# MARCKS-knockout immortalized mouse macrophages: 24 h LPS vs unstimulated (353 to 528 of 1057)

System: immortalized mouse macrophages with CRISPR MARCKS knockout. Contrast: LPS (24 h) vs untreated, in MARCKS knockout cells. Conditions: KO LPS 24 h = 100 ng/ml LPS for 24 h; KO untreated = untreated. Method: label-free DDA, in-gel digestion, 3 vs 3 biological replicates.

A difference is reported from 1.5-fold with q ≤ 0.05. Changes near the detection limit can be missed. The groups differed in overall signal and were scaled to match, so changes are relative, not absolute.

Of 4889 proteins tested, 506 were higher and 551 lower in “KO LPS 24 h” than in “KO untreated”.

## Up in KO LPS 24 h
Nol7 – U3 small nucleolar RNA-associated protein NOL7  2.4x, 3/3 agree, q=0.0002
Naa20 – N-alpha-acetyltransferase 20  2.4x, 3/3 agree, q=0.002
Kri1 – Protein KRI1 homolog  2.4x, 3/3 agree, q=0.006
Golga4 – Golgin subfamily A member 4  2.4x, 3/3 agree, q=0.003
Arhgef6 – Rho guanine nucleotide exchange factor 6  2.4x, 3/3 agree, q=0.005
Incenp – Inner centromere protein  2.4x, 3/3 agree, q=0.004
Rpl24 – Large ribosomal subunit protein eL24  2.4x, 3/3 agree, q=2e-05
Marcksl1 – MARCKS-related protein  2.4x, 3/3 agree, q=0.004
Dcaf7 – DDB1- and CUL4-associated factor 7  2.4x, 3/3 agree, q=0.02
Znfx1 – NFX1-type zinc finger-containing protein 1  2.3x, 3/3 agree, q=0.05
Frmd4a – FERM domain-containing protein 4A  2.3x, 3/3 agree, q=0.05
Ehd1 – EH domain-containing protein 1  2.3x, 3/3 agree, q=2e-05
Nfkb1 – Nuclear factor NF-kappa-B p105 subunit  2.3x, 3/3 agree, q=0.005
Sumf1 – Formylglycine-generating enzyme  2.3x, 3/3 agree, q=0.02
Srek1 – Splicing regulatory glutamine/lysine-rich protein 1  2.3x, 3/3 agree, q=0.03
Tex30 – Testis-expressed protein 30  2.3x, 3/3 agree, q=0.01
Ankle2 – Ankyrin repeat and LEM domain-containing protein 2  2.3x, 3/3 agree, q=0.003
Ppp1r14b – Protein phosphatase 1 regulatory subunit 14B  2.3x, 3/3 agree, q=0.008
Hypk – Huntingtin-interacting protein K  2.3x, 3/3 agree, q=0.05
Atp6ap2 – Renin receptor  2.3x, 3/3 agree, q=0.03
Rpl29 – Large ribosomal subunit protein eL29  2.3x, 3/3 agree, q=0.0007
Ppig – Peptidyl-prolyl cis-trans isomerase G  2.3x, 3/3 agree, q=0.02
Lancl2 – LanC-like protein 2  2.3x, 3/3 agree, q=0.003
Grpel2 – GrpE protein homolog 2, mitochondrial  2.3x, 3/3 agree, q=0.02
Slc38a2 – Sodium-coupled neutral amino acid symporter 2  2.3x, 3/3 agree, q=0.008
Smg9 – Nonsense-mediated mRNA decay factor SMG9  2.2x, 3/3 agree, q=0.02
Gas7 – Growth arrest-specific protein 7  2.2x, 3/3 agree, q=0.002
Ehbp1l1 – EH domain-binding protein 1-like protein 1  2.2x, 3/3 agree, q=0.02
Znf207 – BUB3-interacting and GLEBS motif-containing protein ZNF207  2.2x, 3/3 agree, q=0.0008
Tjp2 – Tight junction protein 2  2.2x, 3/3 agree, q=0.004
Rrn3 – RNA polymerase I-specific transcription initiation factor RRN3  2.2x, 3/3 agree, q=0.03
Carnmt1 – Carnosine N-methyltransferase  2.2x, 3/3 agree, q=0.001
Gk – Glycerol kinase  2.2x, 3/3 agree, q=0.0004
Rplp2 – Large ribosomal subunit protein P2  2.2x, 3/3 agree, q=0.002
Fdx1 – Adrenodoxin, mitochondrial  2.2x, 3/3 agree, q=0.02
Pdcd2 – Programmed cell death protein 2  2.2x, 3/3 agree, q=0.0008
Ngdn – Neuroguidin  2.2x, 3/3 agree, q=0.01
Cnot11 – CCR4-NOT transcription complex subunit 11  2.2x, 3/3 agree, q=0.03
Rpl23a – Large ribosomal subunit protein uL23  2.2x, 3/3 agree, q=3e-05
Rps6ka4 – Ribosomal protein S6 kinase alpha-4  2.2x, 3/3 agree, q=0.002
Zmat2 – Zinc finger matrin-type protein 2  2.2x, 3/3 agree, q=0.03
Mrpl58 – Large ribosomal subunit protein mL62  2.2x, 3/3 agree, q=0.005
Clasp1 – CLIP-associating protein 1  2.2x, 3/3 agree, q=0.008
Rbm19 – Probable RNA-binding protein 19  2.2x, 3/3 agree, q=0.0001
Gtf3c1 – General transcription factor 3C polypeptide 1  2.2x, 3/3 agree, q=0.04
Cwc15 – Spliceosome-associated protein CWC15 homolog  2.1x, 3/3 agree, q=0.004
Rnaseh2a – Ribonuclease H2 subunit A  2.1x, 3/3 agree, q=0.0007
Rif1 – Telomere-associated protein RIF1  2.1x, 3/3 agree, q=0.002
Oas1a – 2'-5'-oligoadenylate synthase 1A  2.1x, 3/3 agree, q=0.001
Zng1 – Zinc-regulated GTPase metalloprotein activator 1  2.1x, 3/3 agree, q=0.01
Morf4l2 – Mortality factor 4-like protein 2  2.1x, 3/3 agree, q=0.0009
Wdfy3 – WD repeat and FYVE domain-containing protein 3  2.1x, 3/3 agree, q=0.02
Ppp2cb – Serine/threonine-protein phosphatase 2A catalytic subunit beta isoform  2.1x, 3/3 agree, q=0.04
Acsl1 – Long-chain-fatty-acid--CoA ligase 1  2.1x, 3/3 agree, q=0.002
Ly9 – T-lymphocyte surface antigen Ly-9  2.1x, 3/3 agree, q=0.004
Nufip2 – FMR1-interacting protein NUFIP2  2.1x, 3/3 agree, q=0.002
Tmsb10 – Thymosin beta-10  2.1x, 2/2 agree, q=0.02
Cdc40 – Pre-mRNA-processing factor 17  2.1x, 3/3 agree, q=0.02
Polr2f – DNA-directed RNA polymerases I, II, and III subunit RPABC2  2.1x, 3/3 agree, q=0.003
Naa40 – N-alpha-acetyltransferase 40  2.1x, 3/3 agree, q=0.006
Kctd12 – BTB/POZ domain-containing protein KCTD12  2.1x, 3/3 agree, q=6e-05
Rnf20 – E3 ubiquitin-protein ligase BRE1A  2x, 3/3 agree, q=0.005
Gtf2h2 – General transcription factor IIH subunit 2  2x, 3/3 agree, q=0.0003
Zcchc8 – Zinc finger CCHC domain-containing protein 8  2x, 3/3 agree, q=0.05
Gtf2h1 – General transcription factor IIH subunit 1  2x, 3/3 agree, q=0.04
Rpl32 – Large ribosomal subunit protein eL32  2x, 3/3 agree, q=0.0002
Noa1 – Nitric oxide-associated protein 1  2x, 3/3 agree, q=0.02
Slc7a1 – High affinity cationic amino acid transporter 1  2x, 3/3 agree, q=0.04
Rps26 – Small ribosomal subunit protein eS26  2x, 3/3 agree, q=4e-05
Dnajc21 – DnaJ homolog subfamily C member 21  2x, 3/3 agree, q=0.001
Msr1 – Macrophage scavenger receptor types I and II  2x, 3/3 agree, q=0.0008
Slfn9 – Schlafen family member 9  2x, 3/3 agree, q=0.002
Zranb2 – Zinc finger Ran-binding domain-containing protein 2  2x, 3/3 agree, q=0.02
Ak6 – Adenylate kinase isoenzyme 6  2x, 3/3 agree, q=0.003
Ptma – Prothymosin alpha  2x, 3/3 agree, q=0.0006
Slc3a2 – Amino acid transporter heavy chain SLC3A2  2x, 3/3 agree, q=3e-05
Abcc4 – ATP-binding cassette sub-family C member 4  2x, 3/3 agree, q=0.02
Q9D937 – Uncharacterized protein C11orf98 homolog  2x, 3/3 agree, q=0.04
B4galt5 – Beta-1,4-galactosyltransferase 5  2x, 3/3 agree, q=0.04
Slc7a6os – Probable RNA polymerase II nuclear localization protein SLC7A6OS  2x, 3/3 agree, q=0.01
Eed – Polycomb protein EED  2x, 3/3 agree, q=0.005
Ifrd1 – Interferon-related developmental regulator 1  2x, 3/3 agree, q=0.0003
Jmjd6 – Bifunctional arginine demethylase and lysyl-hydroxylase JMJD6  2x, 3/3 agree, q=0.002
Exosc6 – Exosome complex component MTR3  2x, 3/3 agree, q=0.003
Taf9 – Transcription initiation factor TFIID subunit 9  2x, 3/3 agree, q=0.03
Ppp2r1b – Serine/threonine-protein phosphatase 2A 65 kDa regulatory subunit A beta isoform  2x, 3/3 agree, q=0.0007
Ftsj3 – pre-rRNA 2'-O-ribose RNA methyltransferase FTSJ3  1.9x, 3/3 agree, q=0.0003
Ddx24 – ATP-dependent RNA helicase DDX24  1.9x, 3/3 agree, q=0.0008

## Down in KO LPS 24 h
Atrx – Transcriptional regulator ATRX  2.5x, 3/3 agree, q=0.009
Ppt1 – Palmitoyl-protein thioesterase 1  2.5x, 3/3 agree, q=0.004
Dnajc3 – DnaJ homolog subfamily C member 3  2.5x, 3/3 agree, q=6e-05
Rasa3 – Ras GTPase-activating protein 3  2.5x, 3/3 agree, q=0.0004
Thtpa – Thiamine-triphosphatase  2.5x, 3/3 agree, q=0.0007
Vps26b – Vacuolar protein sorting-associated protein 26B  2.5x, 3/3 agree, q=0.04
Snx4 – Sorting nexin-4  2.5x, 3/3 agree, q=0.0003
Paat – ATPase PAAT  2.5x, 3/3 agree, q=0.0005
Rab7b – Ras-related protein Rab-7b  2.5x, 3/3 agree, q=0.01
Cnot10 – CCR4-NOT transcription complex subunit 10  2.5x, 3/3 agree, q=0.002
Nt5c2 – Cytosolic purine 5'-nucleotidase  2.5x, 3/3 agree, q=0.0003
Lman2l – VIP36-like protein  2.4x, 3/3 agree, q=0.01
Gsn – Gelsolin  2.4x, 3/3 agree, q=1e-05
Tnfaip8l2 – Tumor necrosis factor alpha-induced protein 8-like protein 2  2.4x, 3/3 agree, q=0.002
Clybl – Citramalyl-CoA lyase, mitochondrial  2.4x, 3/3 agree, q=0.005
Arhgap45 – Rho GTPase-activating protein 45  2.4x, 3/3 agree, q=0.0002
Etfdh – Electron transfer flavoprotein-ubiquinone oxidoreductase, mitochondrial  2.4x, 3/3 agree, q=0.005
Saraf – Store-operated calcium entry-associated regulatory factor  2.4x, 3/3 agree, q=0.006
Pes1 – Pescadillo homolog  2.4x, 3/3 agree, q=0.0002
Rnasel – 2-5A-dependent ribonuclease  2.4x, 2/2 agree, q=0.02
Stx16 – Syntaxin-16  2.4x, 3/3 agree, q=0.02
Tmem205 – Transmembrane protein 205  2.4x, 3/3 agree, q=0.003
Decr2 – Peroxisomal 2,4-dienoyl-CoA reductase [(3E)-enoyl-CoA-producing]  2.4x, 3/3 agree, q=0.03
Adgre5 – Adhesion G protein-coupled receptor E5  2.4x, 3/3 agree, q=0.01
Dhrs1 – Dehydrogenase/reductase SDR family member 1  2.4x, 3/3 agree, q=0.005
Cdan1 – Codanin-1  2.4x, 3/3 agree, q=0.0005
Pex3 – Peroxisomal biogenesis factor 3  2.4x, 3/3 agree, q=0.04
Kif22 – Kinesin-like protein KIF22  2.4x, 3/3 agree, q=0.002
Strap – Serine-threonine kinase receptor-associated protein  2.4x, 3/3 agree, q=0.0001
Pafah1b3 – Platelet-activating factor acetylhydrolase IB subunit alpha1  2.4x, 3/3 agree, q=0.003
Rbm28 – RNA-binding protein 28  2.4x, 3/3 agree, q=0.002
Lgmn – Legumain  2.4x, 3/3 agree, q=0.0001
Txnrd2 – Thioredoxin reductase 2, mitochondrial  2.3x, 3/3 agree, q=0.001
Alox5ap – Arachidonate 5-lipoxygenase-activating protein  2.3x, 3/3 agree, q=0.0006
Lrp1 – Prolow-density lipoprotein receptor-related protein 1  2.3x, 3/3 agree, q=2e-05
Nrp1 – Neuropilin-1  2.3x, 3/3 agree, q=0.004
Rock2 – Rho-associated protein kinase 2  2.3x, 3/3 agree, q=0.0008
Acadl – Long-chain specific acyl-CoA dehydrogenase, mitochondrial  2.3x, 3/3 agree, q=3e-05
Pfkm – ATP-dependent 6-phosphofructokinase, muscle type  2.3x, 3/3 agree, q=0.003
Raf1 – RAF proto-oncogene serine/threonine-protein kinase  2.3x, 3/3 agree, q=0.0008
Rida – 2-iminobutanoate/2-iminopropanoate deaminase  2.3x, 3/3 agree, q=0.003
Polr3b – DNA-directed RNA polymerase III subunit RPC2  2.3x, 3/3 agree, q=0.003
Fip1l1 – Pre-mRNA 3'-end-processing factor FIP1  2.3x, 3/3 agree, q=0.001
Xxylt1 – Xyloside xylosyltransferase 1  2.3x, 3/3 agree, q=0.003
Appl1 – DCC-interacting protein 13-alpha  2.3x, 3/3 agree, q=0.03
Pald1 – Paladin  2.3x, 3/3 agree, q=0.0004
Acsf2 – Medium-chain acyl-CoA ligase ACSF2, mitochondrial  2.3x, 3/3 agree, q=0.0001
Exoc6b – Exocyst complex component 6B  2.3x, 3/3 agree, q=0.03
Nagk – N-acetyl-D-glucosamine kinase  2.3x, 3/3 agree, q=0.02
Eci2 – Enoyl-CoA delta isomerase 2  2.3x, 3/3 agree, q=0.02
Rex1bd – Required for excision 1-B domain-containing protein  2.3x, 3/3 agree, q=0.0007
Myo1f – Unconventional myosin-If  2.3x, 3/3 agree, q=0.0002
Ano6 – Anoctamin-6  2.3x, 3/3 agree, q=0.006
Prune1 – Exopolyphosphatase PRUNE1  2.3x, 3/3 agree, q=0.001
Tspo – Translocator protein  2.3x, 3/3 agree, q=0.01
Ctsd – Cathepsin D  2.3x, 3/3 agree, q=2e-05
Strada – STE20-related kinase adapter protein alpha  2.3x, 3/3 agree, q=0.007
Ldhb – L-lactate dehydrogenase B chain  2.3x, 2/2 agree, q=0.007
Septin6 – Septin-6  2.3x, 3/3 agree, q=0.02
Bckdha – 2-oxoisovalerate dehydrogenase subunit alpha, mitochondrial  2.3x, 3/3 agree, q=0.005
Sdhc – Succinate dehydrogenase cytochrome b560 subunit, mitochondrial  2.3x, 3/3 agree, q=0.002
Acap2 – Arf-GAP with coiled-coil, ANK repeat and PH domain-containing protein 2  2.3x, 3/3 agree, q=0.003
Mrc1 – Macrophage mannose receptor 1  2.3x, 3/3 agree, q=4e-05
Hgsnat – Heparan-alpha-glucosaminide N-acetyltransferase  2.2x, 3/3 agree, q=0.001
Ppox – Protoporphyrinogen oxidase  2.2x, 3/3 agree, q=0.02
Pgm2l1 – Glucose 1,6-bisphosphate synthase  2.2x, 3/3 agree, q=0.009
Tpcn1 – Two pore calcium channel protein 1  2.2x, 2/2 agree, q=0.05
Stx4 – Syntaxin-4  2.2x, 3/3 agree, q=0.001
Dennd4c – DENN domain-containing protein 4C  2.2x, 3/3 agree, q=0.005
Plin3 – Perilipin-3  2.2x, 3/3 agree, q=0.003
Hnrnph2 – Heterogeneous nuclear ribonucleoprotein H2  2.2x, 3/3 agree, q=0.0002
Hsd17b10 – 3-hydroxyacyl-CoA dehydrogenase type-2  2.2x, 3/3 agree, q=0.0003
Cybc1 – Cytochrome b-245 chaperone 1  2.2x, 3/3 agree, q=0.001
Alcam – CD166 antigen  2.2x, 3/3 agree, q=0.0006
Nme4 – Nucleoside diphosphate kinase, mitochondrial  2.2x, 3/3 agree, q=0.01
Dab2 – Disabled homolog 2  2.2x, 3/3 agree, q=0.0004
Aldoc – Fructose-bisphosphate aldolase C  2.2x, 3/3 agree, q=1e-05
Arl11 – ADP-ribosylation factor-like protein 11  2.2x, 3/3 agree, q=0.03
Gna12 – Guanine nucleotide-binding protein subunit alpha-12  2.1x, 3/3 agree, q=0.04
Serpinb6 – Serpin B6  2.1x, 3/3 agree, q=4e-05
Cryz – Quinone oxidoreductase  2.1x, 3/3 agree, q=0.001
Arl1 – ADP-ribosylation factor-like protein 1  2.1x, 3/3 agree, q=0.001
Galm – Galactose mutarotase  2.1x, 3/3 agree, q=0.002
Acadsb – Short/branched chain specific acyl-CoA dehydrogenase, mitochondrial  2.1x, 3/3 agree, q=0.001
Ctsh – Pro-cathepsin H  2.1x, 3/3 agree, q=0.004
Bphl – Serine hydrolase BPHL  2.1x, 3/3 agree, q=0.0004
Sae1 – SUMO-activating enzyme subunit 1  2.1x, 3/3 agree, q=0.001
Osbpl11 – Oxysterol-binding protein-related protein 11  2.1x, 3/3 agree, q=0.006